**At4g24090 – Uncharacterized protein AT4g24090, Arabidopsis thaliana**

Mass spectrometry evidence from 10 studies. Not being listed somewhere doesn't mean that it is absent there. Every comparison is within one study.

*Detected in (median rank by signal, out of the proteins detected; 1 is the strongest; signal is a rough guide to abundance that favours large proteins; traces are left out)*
shoot  #2400 of 3700 (1 study)
seedling  #3000 of 5000 (5 studies, 2200 to 3400)
whole plant  #4400 of 7500 (2 studies, 2900 to 6000)

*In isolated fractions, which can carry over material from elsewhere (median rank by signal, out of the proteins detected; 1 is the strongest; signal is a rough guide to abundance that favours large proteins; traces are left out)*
shoot, thylakoids  #420 of 2600 (1 study)

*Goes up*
seedlings of Arabidopsis thaliana Col-0 | clpc1 mutant vs wild type | 2.1x (n=3)
whole seedlings of Arabidopsis thaliana Col-0 grown 3 days in the dark | 72 h white light vs 0 h (etiolated) | 2.1x (n=3)
whole seedlings of Arabidopsis thaliana Col-0 grown 3 days in the dark | 96 h white light vs 0 h (etiolated) | 2.5x (n=3)

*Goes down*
shoots of 14-day-old Arabidopsis thaliana seedlings grown on MS Gelzan plates | proUBQ10::sfGFP-MfnG (OMY-producing) vs wild type | 1.6x (n=3)